**Chaetomium thermophilum CTHT_0006520, Nucleolar protein 58**

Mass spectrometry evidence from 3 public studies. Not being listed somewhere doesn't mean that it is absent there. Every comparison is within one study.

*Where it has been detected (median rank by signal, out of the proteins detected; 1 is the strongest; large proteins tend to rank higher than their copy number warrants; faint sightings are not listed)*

- cultured cells  #280 of 5000 (1 study)
- mycelium  #370 of 3700 (1 study)

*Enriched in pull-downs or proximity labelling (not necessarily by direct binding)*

- SND3-TwinStrep/CCDC47-FLAG pull-down vs wild-type control pull-down, both in the ribosome-pellet fraction, in ribosome-pellet fraction of anti-FLAG pull-downs from Chaetomium thermophilum membranes: quantified only in SND3/CCDC47 pellet (n=4)